Title: Arachidonoyl ethanolamide

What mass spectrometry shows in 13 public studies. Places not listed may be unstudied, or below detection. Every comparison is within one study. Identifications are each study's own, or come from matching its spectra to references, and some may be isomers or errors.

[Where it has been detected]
  blood plasma (Homo sapiens)	4 studies
  right ventricle (Rattus norvegicus)	2 studies
  blood serum (Homo sapiens)	1 study
  liver (Homo sapiens)	1 study
  blood plasma (Mirounga angustirostris)	1 study
  bone marrow (Mus musculus)	1 study
  feces (Mus musculus)	1 study
  stomach contents (Mus musculus)	1 study
  proximal small intestine contents (Mus musculus)	1 study
  mid small intestine contents (Mus musculus)	1 study
  distal small intestine contents (Mus musculus)	1 study
  cecal contents (Mus musculus)	1 study
  colon contents (Mus musculus)	1 study
  feces (microbial community with Homo sapiens)	1 study

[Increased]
  plasma of patients with COVID-19; during COVID-19 vs before COVID-19 diagnosis: 2× (n=86)

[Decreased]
  luminal contents of the colon of C57BL/6 mice; amoxicillin vs vehicle: 1.7× (n=5)